== Arabidopsis thaliana STL2P, SEC12-like protein 2 ==

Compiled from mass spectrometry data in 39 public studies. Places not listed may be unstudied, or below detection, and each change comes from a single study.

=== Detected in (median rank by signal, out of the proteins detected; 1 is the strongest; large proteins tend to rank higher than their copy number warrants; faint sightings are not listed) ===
• embryo | no. 410 of 1900 (1 study)
• rosette | no. 930 of 4600 (2 studies, 760 to 1100)
• dry seed | no. 840 of 2800 (1 study)
• cell suspension culture | no. 1100 of 4800 (1 study)
• seed | no. 1400 of 7800 (1 study)
• cultured cells | no. 1300 of 3500 (3 studies, 930 to 1500)
• leaf epidermis (Arabidopsis thaliana with Fusarium graminearum) | no. 1400 of 3600 (1 study)
• root | no. 1800 of 5700 (6 studies, 680 to 2600)
• mature pollen | no. 1500 of 3700 (1 study)
• seedling | no. 1700 of 4500 (12 studies, middle half 1500 to 2300)
• leaf epidermis | no. 1800 of 3700 (1 study)
• shoot | no. 2600 of 5200 (4 studies, 1400 to 4000)
• whole plant | no. 2600 of 4800 (4 studies, 1700 to 5600)
• leaf | no. 2600 of 4000 (2 studies, 2200 to 2900)

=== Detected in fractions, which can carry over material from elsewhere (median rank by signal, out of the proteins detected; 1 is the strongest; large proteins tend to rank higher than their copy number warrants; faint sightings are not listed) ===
• seed, polysomes | no. 320 of 5300 (1 study)
• hypocotyl, membranes | no. 230 of 910 (1 study)
• seed, monosomes | no. 630 of 6300 (1 study)
• root, plasma membrane | no. 720 of 4800 (1 study)

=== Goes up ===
• iron deficiency vs control — rosette leaves of hydroponically grown Arabidopsis thaliana Col-0 plants — 1.7-fold (n=4)
• Cvi-0 vs Col-0, imbibed seeds, monosomal fraction — seeds of Arabidopsis thaliana accession Cvi-0 vs seeds of Arabidopsis thaliana accession Col-0 — 2.1-fold (n=3)
• var1-1 mutant vs wild type, under cold stress at 12 °C — whole Arabidopsis thaliana plants — 2.4-fold (n=3)

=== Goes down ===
• imbibed (48 h) vs after-ripened seeds, monosomal fraction — seeds of Arabidopsis thaliana accession Col-0 — 4.5-fold (n=3)
• nitrogen starvation vs control with nitrogen, in atg7 knockout — Arabidopsis thaliana plants — 1.6-fold (n=4)

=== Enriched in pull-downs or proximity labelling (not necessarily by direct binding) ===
• CASP1-TurboID vs cytosolic TurboID — streptavidin pull-downs from roots of Arabidopsis thaliana seedlings fed biotin — 11-fold (n=3)
• CASP1-TurboID vs plasma membrane TurboID (SYP122) — streptavidin pull-downs from roots of Arabidopsis thaliana seedlings fed biotin — 4.4-fold (n=3)